Alas1 (5-aminolevulinate synthase, non-specific, mitochondrial) in Rattus norvegicus [P13195]

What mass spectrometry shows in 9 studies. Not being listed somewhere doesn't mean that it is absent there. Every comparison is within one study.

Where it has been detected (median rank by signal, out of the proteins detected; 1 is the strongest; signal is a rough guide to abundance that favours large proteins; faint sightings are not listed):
- heart left ventricle  no. 1500 of 3300 (1 study)
- left ventricle  no. 2700 of 5400 (1 study)
- heart  no. 3000 of 6400 (3 studies, 2400 to 3100)
- right ventricle  no. 2800 of 5300 (1 study)
- kidney  no. 3500 of 5100 (1 study)
- heart primordium  no. 4500 of 7200 (1 study)

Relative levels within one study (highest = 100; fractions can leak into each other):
- left ventricle 100, right ventricle 93, left atrium 29, right atrium 9

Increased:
- angiotumoroids of primary rat breast tumor cells co-cultured with adipose-derived microvascular fragments in low-attachment culture vs spheroids of primary rat breast tumor cells grown in low-attachment culture; angiotumoroid (tumor cells plus microvascular fragments) vs tumor cell spheroid: quantified only in Angiotumoroid (n=4)
- rat alveolar macrophage NR8383 cells; iE-DAP with CDX vs iE-DAP alone: 2.2-fold (n=4)

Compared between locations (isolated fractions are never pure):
- heart tissue of rats; left atrium vs left ventricle: 3.4-fold lower (n=3)
- heart tissue of rats; right atrium vs right ventricle: 10-fold lower (n=3)